SCFD1 (Sec1 family domain containing 1) in Macaca fascicularis

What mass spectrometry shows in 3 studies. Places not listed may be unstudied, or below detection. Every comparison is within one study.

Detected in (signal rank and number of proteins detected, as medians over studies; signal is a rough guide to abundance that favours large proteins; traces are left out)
- cerebral cortex [no. 1900 of 5300 (1 study)]
- spinal cord [no. 1900 of 5200 (1 study)]
- liver [no. 1900 of 4300 (1 study)]

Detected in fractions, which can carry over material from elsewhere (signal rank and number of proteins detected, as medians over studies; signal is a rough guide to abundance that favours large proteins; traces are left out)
- cerebral cortex, synaptosomes [no. 1700 of 7900 (1 study)]